== APOE Apolipoprotein E, Canis lupus ==

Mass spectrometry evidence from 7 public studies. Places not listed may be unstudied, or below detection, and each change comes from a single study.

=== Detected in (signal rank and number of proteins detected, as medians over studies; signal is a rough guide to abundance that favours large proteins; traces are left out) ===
- cerebrospinal fluid | no. 5 of 1000 (1 study)
- mammary tumor | no. 89 of 2000 (1 study)
- blood plasma | no. 59 of 220 (1 study)

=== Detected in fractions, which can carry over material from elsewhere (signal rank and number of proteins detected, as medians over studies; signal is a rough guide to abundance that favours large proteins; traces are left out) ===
- cerebrospinal fluid, SEC fraction 5 | no. 1 of 1200 (1 study)
- cerebrospinal fluid, SEC fraction 4 | no. 1 of 1100 (1 study)
- cerebrospinal fluid, extracellular vesicles | no. 2 of 670 (2 studies)
- cerebrospinal fluid, depleted of abundant proteins | no. 4 of 1100 (1 study)
- blood serum, depleted of abundant proteins | no. 30 of 370 (1 study)
- adipose-derived mesenchymal stem cells, culture medium | no. 65 of 770 (1 study)

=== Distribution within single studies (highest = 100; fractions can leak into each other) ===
- fractions of cerebrospinal fluid: SEC fraction 4 100, SEC fraction 5 47, whole 40, extracellular vesicles 36, down to depleted of abundant proteins 23

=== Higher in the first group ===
- uncomplicated babesiosis vs healthy, in serum of domestic dogs: 1.8× (n=18)
- complicated babesiosis vs healthy, in serum of domestic dogs: 2.4× (n=14)

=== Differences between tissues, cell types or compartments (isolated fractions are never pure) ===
- SEC fraction 3 vs SEC fraction 4, in pooled cerebrospinal fluid from dogs: 3.4× lower (n=3)